# Ribulose bisphosphate carboxylase large chain, plasmid (cbbL2) in Cupriavidus necator [P42721]

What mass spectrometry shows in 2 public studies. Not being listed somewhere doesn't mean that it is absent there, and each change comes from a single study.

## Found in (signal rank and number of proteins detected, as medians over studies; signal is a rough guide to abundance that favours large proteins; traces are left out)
  cultured cells; rank 74 of 3100 (2 studies, 1 to 150)

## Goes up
  Cupriavidus necator H16 cells from substrate-limited chemostats | dilution rate 0.25 per h vs 0.05 per h, both fructose-limited | 3.8-fold (n=4)

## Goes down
  Cupriavidus necator H16 strain 2071 autotrophic cultures | 5% CO2 vs 0.05% CO2 | 5.1-fold (n=3)